DNAJB4 DnaJ homolog subfamily B member 4, Bos taurus

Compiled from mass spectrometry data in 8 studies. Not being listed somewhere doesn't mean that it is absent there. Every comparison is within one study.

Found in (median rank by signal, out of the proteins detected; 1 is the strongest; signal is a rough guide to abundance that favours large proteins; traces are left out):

- granulosa cells — rank 670 of 4100 (1 study)
- skeletal muscle — rank 550 of 940 (1 study)
- soft palate epithelial cells (Bos taurus with Foot-and-mouth disease virus) — rank 890 of 2400 (1 study)
- sperm — rank 1400 of 2500 (1 study)
- arcuate nucleus — rank 1900 of 4300 (1 study)
- myoblasts — rank 2200 of 4800 (1 study)
- kidney — rank 3600 of 5200 (1 study)

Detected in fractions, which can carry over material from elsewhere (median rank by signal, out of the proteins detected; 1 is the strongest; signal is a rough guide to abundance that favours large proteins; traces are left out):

- heart, mitochondria — rank 970 of 3500 (1 study)